== Escherichia coli dcuC (Anaerobic C4-dicarboxylate transporter DcuC) [P0ABP3] ==

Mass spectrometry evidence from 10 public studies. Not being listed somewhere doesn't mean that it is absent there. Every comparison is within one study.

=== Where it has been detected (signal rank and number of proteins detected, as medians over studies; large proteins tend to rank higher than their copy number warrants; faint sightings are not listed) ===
  biofilm | no. 620 of 2400 (1 study)
  cultured cells | no. 1100 of 2200 (7 studies, 780 to 1500)

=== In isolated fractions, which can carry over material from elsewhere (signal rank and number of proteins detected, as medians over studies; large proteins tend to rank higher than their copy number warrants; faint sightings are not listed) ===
  cultured cells, membrane vesicles, gradient fraction 4 | no. 460 of 2000 (1 study)
  cultured cells, membrane vesicles, gradient fraction 3 | no. 440 of 1600 (1 study)
  cultured cells, membrane vesicles, gradient fraction 5 | no. 490 of 2000 (1 study)

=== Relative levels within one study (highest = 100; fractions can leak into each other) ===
  fractions of cultured cells: membrane vesicles, gradient fraction 4 100, membrane vesicles, gradient fraction 3 86, membrane vesicles, gradient fraction 5 86, membrane vesicles, gradient fraction 6 65, down to membrane vesicles 33

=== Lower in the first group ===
  Escherichia coli ATCC 25922 grown to early stationary phase in Mueller-Hinton broth; nitroxoline-resistant mutant M1 vs wild type: 2.2x (n=4)

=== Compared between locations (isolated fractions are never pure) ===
  Escherichia coli K-12 MG1655 cells grown in LB to early stationary phase; Tris/Triton X-100-soluble fraction vs Tris-soluble fraction: quantified only in Triton-soluble (n=3)